== Escherichia coli ddpA Probable D,D-dipeptide-binding periplasmic protein DdpA ==

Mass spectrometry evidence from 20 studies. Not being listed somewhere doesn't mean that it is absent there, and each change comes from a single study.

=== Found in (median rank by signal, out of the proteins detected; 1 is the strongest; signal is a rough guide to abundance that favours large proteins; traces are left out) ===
biofilm: no. 700 of 2100 (2 studies, 510 to 900)
cultured cells: no. 900 of 2100 (14 studies, middle half 540 to 1300)
cultured cells (Escherichia coli with Piromyces finnis): no. 1000 of 1600 (1 study)

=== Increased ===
aerobic vs anaerobic growth, wild type — Escherichia coli K-12 MG1655 cells grown in MOPS glucose minimal medium — 5.5x (n=3)
evolved K4Me2 vs K4e parental strain — engineered formatotrophic Escherichia coli K4 strains — quantified only in K4Me2 (n=3)
tolC ybjP double deletion vs wild type, stationary phase — Escherichia coli BW25113 cells grown in Mueller Hinton broth, stationary phase — 1.7x (n=3)

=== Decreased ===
pta mutant vs wild type — Escherichia coli cells — quantified only in wild type (n=3)
nanopillar surface NW-850-5 vs smooth titanium control surface — Escherichia coli K12 cells recovered from titanium discs after 24 h — 1.4x (n=3)
fur deletion vs wild type, aerobic growth — Escherichia coli K-12 MG1655 cells grown in MOPS glucose minimal medium — 3x (n=3)
90 min outgrowth vs stationary phase (0 min) — Escherichia coli K-12 cells growing in LB — 4.1x (n=2)
lon E240K suppressor vs rnpA49 parent, both at 30 C — Escherichia coli K-12 MG1655 cultures — 2.6x (n=2)
lon E240K suppressor vs rnpA49 parent, both at 40 C — Escherichia coli K-12 MG1655 cultures — 2.3x (n=2)
stationary phase (22 h) vs exponential phase (3 h) — Escherichia coli BLR(DE3) cells grown in Luria Bertani broth — 4x (n=5)